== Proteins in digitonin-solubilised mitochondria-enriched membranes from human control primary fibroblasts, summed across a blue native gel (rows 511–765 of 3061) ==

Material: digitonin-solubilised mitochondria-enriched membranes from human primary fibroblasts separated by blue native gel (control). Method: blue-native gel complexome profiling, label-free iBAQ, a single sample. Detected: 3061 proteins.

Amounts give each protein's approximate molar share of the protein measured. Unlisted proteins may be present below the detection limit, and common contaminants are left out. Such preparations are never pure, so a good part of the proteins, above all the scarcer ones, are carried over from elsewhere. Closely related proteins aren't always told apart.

Rank	Gene	Name	Abundance (%)	Usual location
511	HK1	Hexokinase-1	0.032	mitochondrion and cytoplasm
512	PSMA5	Proteasome subunit alpha type-5	0.032	cytoplasm and nucleus
513	FAM162A	Protein FAM162A	0.032	mitochondrion
514	TRAM1	Translocating chain-associated membrane protein 1	0.032	endoplasmic reticulum
515	ARL1	ADP-ribosylation factor-like protein 1	0.032	Golgi and membrane
516	NDUFA8	NADH dehydrogenase [ubiquinone] 1 alpha subcomplex subunit 8	0.032	mitochondrion
517	OGDH	2-oxoglutarate dehydrogenase complex component E1	0.032	mitochondrion and nucleus
518	PMPCB	Mitochondrial-processing peptidase subunit beta	0.032	mitochondrion
519	UBA1	Ubiquitin-like modifier-activating enzyme 1	0.032	cytoplasm and mitochondrion
520	USO1	General vesicular transport factor p115	0.032	cytoplasm and cytosol
521	NDUFS6	NADH dehydrogenase [ubiquinone] iron-sulfur protein 6, mitochondrial	0.031	mitochondrion
522	SFXN1	Sideroflexin-1	0.031	mitochondrion
523	FIS1	Mitochondrial fission 1 protein	0.031	mitochondrion and peroxisome
524	GATD3	Glutamine amidotransferase-like class 1 domain-containing protein 3, mitochondrial	0.031	mitochondrion
525	MRPL13	Large ribosomal subunit protein uL13m	0.031	mitochondrion
526	RALB	Ras-related protein Ral-B	0.031	cell membrane and midbody
527	CLPP	ATP-dependent Clp protease proteolytic subunit, mitochondrial	0.031	mitochondrion
528	CCT4	T-complex protein 1 subunit delta	0.031	cytoplasm and melanosome
529	MRC2	C-type mannose receptor 2	0.031	membrane
530	SEC62	Translocation protein SEC62	0.031	endoplasmic reticulum
531	VAPA	Vesicle-associated membrane protein-associated protein A	0.031	endoplasmic reticulum and cell membrane
532	KTN1	Kinectin	0.031	endoplasmic reticulum
533	GARS1	Glycine--tRNA ligase	0.03	cytoplasm and cell projection
534	SDHB	Succinate dehydrogenase [ubiquinone] iron-sulfur subunit, mitochondrial	0.03	mitochondrion
535	RPL3	Large ribosomal subunit protein uL3	0.03	nucleus and nucleolus
536	RPL28	Large ribosomal subunit protein eL28	0.03	cytoplasm
537	UBE2N/UBE2NL	Ubiquitin-conjugating enzyme E2 N	0.03	nucleus and cytoplasm
538	ACLY	ATP-citrate synthase	0.03	cytoplasm and cytosol
539	VPS35	Vacuolar protein sorting-associated protein 35	0.03	cytoplasm and membrane
540	KDELR2	ER lumen protein-retaining receptor 2	0.03	endoplasmic reticulum and Golgi
541	DSTN	Destrin	0.03	
542	CYB5R1	NADH-cytochrome b5 reductase 1	0.03	membrane
543	NUCB1	Nucleobindin-1	0.03	Golgi and cytoplasm
544	PMPCA	Mitochondrial-processing peptidase subunit alpha	0.03	mitochondrion
545	UGGT1	UDP-glucose:glycoprotein glucosyltransferase 1	0.029	endoplasmic reticulum
546	PLOD2	Procollagen-lysine,2-oxoglutarate 5-dioxygenase 2	0.029	
547	MRPL15	Large ribosomal subunit protein uL15m	0.029	mitochondrion
548	CD248	Endosialin	0.029	membrane
549	COX5A	Cytochrome c oxidase subunit 5A, mitochondrial	0.029	mitochondrion
550	H1-2/H1-4/H1-3	Histone H1.2	0.029	nucleus and chromosome
551	TOR1AIP2	Torsin-1A-interacting protein 2	0.029	endoplasmic reticulum and nucleus
552	NDUFS4	NADH dehydrogenase [ubiquinone] iron-sulfur protein 4, mitochondrial	0.029	mitochondrion
553	GATC	Glutamyl-tRNA(Gln) amidotransferase subunit C, mitochondrial	0.029	mitochondrion
554	EEF1D	Elongation factor 1-delta	0.029	nucleus
555	NDUFA2	NADH dehydrogenase [ubiquinone] 1 alpha subcomplex subunit 2	0.029	mitochondrion
556	TMED3	Transmembrane emp24 domain-containing protein 3	0.028	endoplasmic reticulum and Golgi
557	TM9SF3	Transmembrane 9 superfamily member 3	0.028	membrane
558	OCC1	Overexpressed in colon carcinoma 1 protein	0.028	
559	TUBB3	Tubulin beta-3 chain	0.028	cytoplasm and cytoskeleton
560	ENG	Endoglin	0.028	cell membrane
561	PLOD1	Procollagen-lysine,2-oxoglutarate 5-dioxygenase 1	0.028	rough endoplasmic reticulum membrane
562	RPS21	Small ribosomal subunit protein eS21	0.028	cytoplasm and cytosol
563	ARL8B	ADP-ribosylation factor-like protein 8B	0.028	late endosome membrane and lysosome
564	IFITM3/IFITM1/IFITM2	Interferon-induced transmembrane protein 3	0.028	cell membrane and late endosome membrane
565	GNA11	Guanine nucleotide-binding protein subunit alpha-11	0.028	cell membrane and cytoplasm
566	RAB18	Ras-related protein Rab-18	0.028	endoplasmic reticulum and Golgi
567	SCCPDH	Saccharopine dehydrogenase-like oxidoreductase	0.028	
568	AP2S1	AP-2 complex subunit sigma	0.028	cell membrane and membrane
569	STMN1	Stathmin	0.027	cytoplasm and cytoskeleton
570	RPS5	Small ribosomal subunit protein uS7	0.027	cytoplasm and nucleus
571	ATP5MJ	ATP synthase F(0) complex subunit j, mitochondrial	0.027	mitochondrion
572	CTSZ	Cathepsin Z	0.027	lysosome
573	EEF1G	Elongation factor 1-gamma	0.027	
574	DECR1	2,4-dienoyl-CoA reductase [(3E)-enoyl-CoA-producing], mitochondrial	0.027	mitochondrion
575	NRAS	GTPase NRas	0.027	cell membrane and Golgi
576	CLTA	Clathrin light chain A	0.027	cytoplasmic vesicle membrane and membrane
577	RPL24	Large ribosomal subunit protein eL24	0.027	cytoplasm
578	BCAP31	B-cell receptor-associated protein 31	0.027	endoplasmic reticulum
579	HMGCL	Hydroxymethylglutaryl-CoA lyase, mitochondrial	0.027	mitochondrion and peroxisome
580	AK2	Adenylate kinase 2, mitochondrial	0.027	mitochondrion
581	TMEM205	Transmembrane protein 205	0.027	membrane
582	MRPL28	Large ribosomal subunit protein bL28m	0.026	mitochondrion
583	LONP1	Lon protease homolog, mitochondrial	0.026	mitochondrion
584	NDUFB11	NADH dehydrogenase [ubiquinone] 1 beta subcomplex subunit 11, mitochondrial	0.026	mitochondrion
585	SLC7A5	Large neutral amino acids transporter small subunit 1	0.026	apical cell membrane and cell membrane
586	RAB21	Ras-related protein Rab-21	0.026	endoplasmic reticulum and Golgi
587	CAV1	Caveolin	0.026	
588	ATP6V0D1	V-type proton ATPase subunit d 1	0.026	membrane and lysosome
589	MRPL49	Large ribosomal subunit protein mL49	0.026	mitochondrion
590	CLPTM1	Putative lipid scramblase CLPTM1	0.026	membrane
591	LETM1	Mitochondrial proton/calcium exchanger protein	0.026	mitochondrion
592	HADH	Hydroxyacyl-coenzyme A dehydrogenase, mitochondrial	0.026	mitochondrion
593	MESD	LRP chaperone MESD	0.026	endoplasmic reticulum
594	PSMB1	Proteasome subunit beta type-1	0.026	cytoplasm and nucleus
595	HNRNPA1/HNRNPA1L2	Heterogeneous nuclear ribonucleoprotein A1	0.025	nucleus and cytoplasm
596	IDH3G	Isocitrate dehydrogenase [NAD] subunit gamma, mitochondrial	0.025	mitochondrion
597	MRPL14	Large ribosomal subunit protein uL14m	0.025	mitochondrion
598	ANP32A	Acidic leucine-rich nuclear phosphoprotein 32 family member A	0.025	nucleus and cytoplasm
599	TIMM44	Mitochondrial import inner membrane translocase subunit TIM44	0.025	mitochondrion
600	RPL23	Large ribosomal subunit protein uL14	0.025	cytoplasm
601	KGD4	Alpha-ketoglutarate dehydrogenase component 4	0.025	mitochondrion
602	SQOR	Sulfide:quinone oxidoreductase, mitochondrial	0.025	mitochondrion
603	BTF3	Transcription factor BTF3	0.025	cytoplasm and nucleus
604	TIMM50	Mitochondrial import inner membrane translocase subunit TIM50	0.025	mitochondrion and nucleus
605	FHL2	Four and a half LIM domains protein 2	0.025	cytoplasm and nucleus
606	BCL2L13	Bcl-2-like protein 13	0.024	mitochondrion and nucleus
607	GPX8	Probable glutathione peroxidase 8	0.024	membrane
608	TMED1	Transmembrane emp24 domain-containing protein 1	0.024	cell membrane and endoplasmic reticulum
609	MICOS13	MICOS complex subunit MIC13	0.024	mitochondrion
610	PPIC	Peptidyl-prolyl cis-trans isomerase C	0.024	cytoplasm
611	TRAP1	Heat shock protein 75 kDa, mitochondrial	0.024	mitochondrion
612	IDH3B	Isocitrate dehydrogenase [NAD] subunit beta, mitochondrial	0.024	mitochondrion
613	DYNC1I2	Cytoplasmic dynein 1 intermediate chain 2	0.024	cytoplasm and cytoskeleton
614	SGCD	Delta-sarcoglycan	0.024	cell membrane and sarcolemma
615	PSMB5	Proteasome subunit beta type-5	0.024	cytoplasm and nucleus
616	MRPL24	Large ribosomal subunit protein uL24m	0.024	mitochondrion
617	CORO1C	Coronin-1C	0.024	cell membrane and cell projection
618	TMEM14C	Transmembrane protein 14C	0.023	mitochondrion
619	H1-5	Histone H1.5	0.023	nucleus and chromosome
620	VPS29	Vacuolar protein sorting-associated protein 29	0.023	cytoplasm and membrane
621	LRP1	Prolow-density lipoprotein receptor-related protein 1	0.023	cell membrane and membrane
622	ZMPSTE24	CAAX prenyl protease 1 homolog	0.023	endoplasmic reticulum and nucleus
623	IPO5	Importin-5	0.023	cytoplasm and nucleus
624	MPC2	Mitochondrial pyruvate carrier 2	0.023	mitochondrion
625	MBOAT7	Membrane-bound acylglycerophosphatidylinositol O-acyltransferase MBOAT7	0.023	endoplasmic reticulum
626	NAPA	Alpha-soluble NSF attachment protein	0.023	cell membrane
627	MCCC2	Methylcrotonoyl-CoA carboxylase beta chain, mitochondrial	0.023	mitochondrion
628	RAB34	Ras-related protein Rab-34	0.023	cytoplasm and Golgi
629	RPS15	Small ribosomal subunit protein uS19	0.023	cytoplasm
630	TOMM5	Mitochondrial import receptor subunit TOM5 homolog	0.023	mitochondrion
631	ITGA3	Integrin alpha-3	0.023	cell membrane and cell projection
632	RAB5A	Ras-related protein Rab-5A	0.022	cell membrane and early endosome membrane
633	PSMA6	Proteasome subunit alpha type-6	0.022	cytoplasm and nucleus
634	NDUFAF2	NADH dehydrogenase [ubiquinone] 1 alpha subcomplex assembly factor 2	0.022	mitochondrion
635	NDUFA3	NADH dehydrogenase [ubiquinone] 1 alpha subcomplex subunit 3	0.022	mitochondrion
636	MRPL50	Large ribosomal subunit protein mL50	0.022	mitochondrion
637	ERO1A	ERO1-like protein alpha	0.022	endoplasmic reticulum and Golgi
638	AK4	Adenylate kinase 4, mitochondrial	0.022	mitochondrion
639	PDGFRB	Platelet-derived growth factor receptor beta	0.022	cell membrane and cytoplasmic vesicle
640	MRPL23	Large ribosomal subunit protein uL23m	0.022	mitochondrion
641	LRPAP1	Alpha-2-macroglobulin receptor-associated protein	0.022	rough endoplasmic reticulum lumen and endoplasmic reticulum
642	VASN	Vasorin	0.022	membrane and secreted
643	TUBA1A/TUBA3E	Tubulin alpha-1A chain	0.022	cytoplasm and cytoskeleton
644	CD63	CD63 antigen	0.022	cell membrane and lysosome
645	UGP2	UTP--glucose-1-phosphate uridylyltransferase	0.022	cytoplasm
646	COA3	Cytochrome c oxidase assembly factor 3 homolog, mitochondrial	0.022	mitochondrion
647	FKBP3	Peptidyl-prolyl cis-trans isomerase FKBP3	0.022	nucleus
648	PCBP2	Poly(rC) binding protein 2	0.021	
649	DEFA3/DEFA1	Neutrophil defensin 3	0.021	secreted
650	ACADSB	Short/branched chain specific acyl-CoA dehydrogenase, mitochondrial	0.021	mitochondrion
651	CCT5	T-complex protein 1 subunit epsilon	0.021	cytoplasm and cytoskeleton
652	SUMO3	Small ubiquitin-related modifier 3	0.021	cytoplasm and nucleus
653	STING1	Stimulator of interferon genes protein	0.021	endoplasmic reticulum and cytoplasm
654	CFL2	Cofilin-2	0.021	nucleus and cytoplasm
655	STT3B	Dolichyl-diphosphooligosaccharide--protein glycosyltransferase subunit STT3B	0.021	endoplasmic reticulum
656	RAB3D	Ras-related protein Rab-3D	0.021	cell membrane
657	RHOC	Rho-related GTP-binding protein RhoC	0.021	cell membrane and cleavage furrow
658	RAB5B	Ras-related protein Rab-5B	0.021	cell membrane and early endosome membrane
659	CALM2	Calmodulin	0.021	
660	NDUFS8	NADH dehydrogenase [ubiquinone] iron-sulfur protein 8, mitochondrial	0.021	mitochondrion
661	CD99	CD99 antigen	0.021	membrane
662	MAP1LC3A/MAP1LC3B/MAP1LC3B2	Microtubule-associated protein 1 light chain 3 alpha	0.021	cytoplasmic vesicle and autophagosome membrane
663	MRPL37	Large ribosomal subunit protein mL37	0.021	mitochondrion
664	EPHX1	Epoxide hydrolase 1	0.021	microsome membrane and endoplasmic reticulum
665	FAHD1	Oxaloacetate tautomerase FAHD1, mitochondrial	0.021	mitochondrion and cytoplasm
666	TPM3	Tropomyosin 3	0.021	
667	PSMA3	Proteasome subunit alpha type-3	0.021	cytoplasm and nucleus
668	MRPL4	Large ribosomal subunit protein uL4m	0.021	mitochondrion
669	NSF	Vesicle-fusing ATPase	0.02	cytoplasm
670	CYBRD1	Plasma membrane ascorbate-dependent reductase CYBRD1	0.02	cell membrane and apical cell membrane
671	AIFM1	Apoptosis-inducing factor 1, mitochondrial	0.02	mitochondrion and cytoplasm
672	MAGT1	Dolichyl-diphosphooligosaccharide--protein glycosyltransferase subunit MAGT1	0.02	cell membrane and endoplasmic reticulum
673	REEP5	Receptor expression-enhancing protein 5	0.02	endoplasmic reticulum and sarcoplasmic reticulum membrane
674	CERS2	Ceramide synthase 2	0.02	endoplasmic reticulum
675	SAR1A	Small COPII coat GTPase SAR1A	0.02	endoplasmic reticulum and Golgi
676	MRPL43	Large ribosomal subunit protein mL43	0.02	mitochondrion
677	TMEM33	Transmembrane protein 33	0.02	endoplasmic reticulum and melanosome
678	SEC23A	Protein transport protein Sec23A	0.02	cytoplasmic vesicle and copii-coated vesicle membrane
679	PDCD5	Programmed cell death protein 5	0.02	
680	GSTO1	Glutathione S-transferase omega-1	0.02	cytoplasm and cytosol
681	KPNB1	Importin subunit beta-1	0.02	cytoplasm and nucleus
682	ANXA11	Annexin A11	0.02	cytoplasm and melanosome
683	EIF1	Eukaryotic translation initiation factor 1	0.02	cytoplasm
684	HINT2	Adenosine 5'-monophosphoramidase HINT2	0.02	mitochondrion
685	AHCY	Adenosylhomocysteinase	0.02	cytoplasm and melanosome
686	MAP1B	Microtubule-associated protein 1B	0.02	cytoplasm and cytoskeleton
687	CTSD	Cathepsin D	0.019	lysosome and melanosome
688	ADPGK	ADP-dependent glucokinase	0.019	secreted
689	CAPN2	Calpain-2 catalytic subunit	0.019	cytoplasm and cell membrane
690	RPL32	Large ribosomal subunit protein eL32	0.019	cytoplasm
691	ADH5	Alcohol dehydrogenase class-3	0.019	cytoplasm
692	MRPL58	Large ribosomal subunit protein mL62	0.019	mitochondrion
693	MCU	Calcium uniporter protein, mitochondrial	0.019	mitochondrion
694	NIBAN2	Protein Niban 2	0.019	cytoplasm and cytosol
695	PSMB4	Proteasome subunit beta type-4	0.019	cytoplasm and nucleus
696	MTPN	Myotrophin	0.019	cytoplasm and nucleus
697	CKB	Creatine kinase B-type	0.019	cytoplasm and cytosol
698	AP2B1	AP-2 complex subunit beta	0.019	cell membrane and membrane
699	ACOT1	Acyl-coenzyme A thioesterase 1	0.019	cytoplasm and cytosol
700	PSMA4	Proteasome subunit alpha type-4	0.019	cytoplasm and nucleus
701	MTDH	Protein LYRIC	0.019	endoplasmic reticulum and nucleus
702	SPTLC1	Serine palmitoyltransferase 1	0.019	endoplasmic reticulum
703	PRAF2	PRA1 family protein 2	0.019	endosome membrane
704	HMOX1	Heme oxygenase 1	0.019	endoplasmic reticulum
705	NDUFB8	NADH dehydrogenase [ubiquinone] 1 beta subcomplex subunit 8, mitochondrial	0.019	mitochondrion
706	MRPL21	Large ribosomal subunit protein bL21m	0.018	mitochondrion
707	BCS1L	Mitochondrial chaperone BCS1	0.018	mitochondrion
708	MRPL9	Large ribosomal subunit protein bL9m	0.018	mitochondrion
709	PFN2	Profilin-2	0.018	cytoplasm and cytoskeleton
710	SACM1L	Phosphatidylinositol-3-phosphatase SAC1	0.018	endoplasmic reticulum and Golgi
711	MRPL11	Large ribosomal subunit protein uL11m	0.018	mitochondrion
712	RAB8A	Ras-related protein Rab-8A	0.018	cell membrane and Golgi
713	SLC16A1	Monocarboxylate transporter 1	0.018	cell membrane and basolateral cell membrane
714	PSMB3	Proteasome subunit beta type-3	0.018	cytoplasm and nucleus
715	SLC25A10	Mitochondrial dicarboxylate carrier	0.018	mitochondrion
716	SMIM20	Small integral membrane protein 20	0.018	mitochondrion and secreted
717	TMBIM6	Bax inhibitor 1	0.018	endoplasmic reticulum
718	SPCS1	Signal peptidase complex subunit 1	0.018	endoplasmic reticulum
719	GLRX5	Glutaredoxin-related protein 5, mitochondrial	0.018	mitochondrion
720	ECH1	Delta(3,5)-Delta(2,4)-dienoyl-CoA isomerase, mitochondrial	0.018	mitochondrion and peroxisome
721	SLC25A12	Electrogenic aspartate/glutamate antiporter SLC25A12, mitochondrial	0.018	mitochondrion
722	TM9SF4	Transmembrane 9 superfamily member 4	0.018	membrane and Golgi
723	ABHD10	Palmitoyl-protein thioesterase ABHD10, mitochondrial	0.018	mitochondrion
724	HSPA1B/HSPA1A	Heat shock 70 kDa protein 1B	0.018	cytoplasm and cytoskeleton
725	HIGD1A	HIG1 domain family member 1A, mitochondrial	0.018	mitochondrion
726	MGLL	Monoglyceride lipase	0.018	cytoplasm and cytosol
727	KIF5B	Kinesin-1 heavy chain	0.018	cytoplasm and cytoskeleton
728	GNAS	Guanine nucleotide-binding protein G(s) subunit alpha isoforms short	0.018	cell membrane
729	CAPZB	F-actin-capping protein subunit beta	0.018	cytoplasm and cytoskeleton
730	G6PD	Glucose-6-phosphate 1-dehydrogenase	0.018	cytoplasm and cytosol
731	MYO1C	Unconventional myosin-Ic	0.018	cytoplasm and nucleus
732	LAMB1	Laminin subunit beta-1	0.018	secreted and extracellular space
733	ACSL4	Long-chain-fatty-acid--CoA ligase 4	0.017	mitochondrion and peroxisome
734	ACOT9	Acyl-coenzyme A thioesterase 9, mitochondrial	0.017	mitochondrion
735	NAP1L1	Nucleosome assembly protein 1-like 1	0.017	nucleus and melanosome
736	PTRH2	Peptidyl-tRNA hydrolase 2, mitochondrial	0.017	mitochondrion
737	BCAT2	Branched-chain-amino-acid aminotransferase, mitochondrial	0.017	mitochondrion
738	PABPC1	Polyadenylate-binding protein 1	0.017	cytoplasm and stress granule
739	MRPL1	Large ribosomal subunit protein uL1m	0.017	mitochondrion
740	ANO10	Anoctamin-10	0.017	cell membrane
741	HNRNPD	Heterogeneous nuclear ribonucleoprotein D0	0.017	nucleus and cytoplasm
742	NNMT	Nicotinamide N-methyltransferase	0.017	cytoplasm
743	MRPL16	Large ribosomal subunit protein uL16m	0.017	mitochondrion
744	HEBP1	Heme-binding protein 1	0.016	cytoplasm
745	OTUB1	Ubiquitin thioesterase OTUB1	0.016	cytoplasm
746	PRDX2	Peroxiredoxin-2	0.016	cytoplasm
747	GALNT2	Polypeptide N-acetylgalactosaminyltransferase 2	0.016	Golgi and secreted
748	ESD	S-formylglutathione hydrolase	0.016	cytoplasm and cytoplasmic vesicle
749	MRPL22	Large ribosomal subunit protein uL22m	0.016	mitochondrion
750	RAB23	Ras-related protein Rab-23	0.016	cell membrane and cytoplasm
751	PSMA2	Proteasome subunit alpha type-2	0.016	cytoplasm and nucleus
752	DPM1	Dolichol-phosphate mannosyltransferase subunit 1	0.016	endoplasmic reticulum
753	NIPSNAP3A	Protein NipSnap homolog 3A	0.016	cytoplasm and cytosol
754	MRPL44	Large ribosomal subunit protein mL44	0.016	mitochondrion
755	ALCAM	CD166 antigen	0.016	cell membrane and cell projection
756	PSMD3	26S proteasome non-ATPase regulatory subunit 3	0.016	
757	STEAP3	Metalloreductase STEAP3	0.016	endosome membrane
758	TXNDC12	Thioredoxin domain-containing protein 12	0.016	endoplasmic reticulum
759	PAICS	Bifunctional phosphoribosylaminoimidazole carboxylase/phosphoribosylaminoimidazole succinocarboxamide synthetase	0.016	
760	KDELR3	ER lumen protein-retaining receptor 3	0.016	endoplasmic reticulum and Golgi
761	LSS	Lanosterol synthase	0.016	endoplasmic reticulum
762	FAU	Ubiquitin-like FUBI-ribosomal protein eS30 fusion protein	0.016	cytoplasm and nucleus
763	MRPL38	Large ribosomal subunit protein mL38	0.016	mitochondrion
764	DHRS4	Dehydrogenase/reductase SDR family member 4	0.016	peroxisome and nucleus
765	NCL	Nucleolin	0.015	nucleus and nucleolus